**VIT_08s0007g03440, AB hydrolase-1 domain-containing protein in Vitis vinifera**

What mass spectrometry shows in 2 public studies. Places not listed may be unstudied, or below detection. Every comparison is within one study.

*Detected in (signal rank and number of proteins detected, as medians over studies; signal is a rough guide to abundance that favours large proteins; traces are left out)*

leaf petiole (Vitis vinifera with Grapevine red blotch virus)	rank 1000 of 4000 (1 study)
leaf petiole	rank 1100 of 3900 (1 study)
berry skin	rank 580 of 1000 (1 study)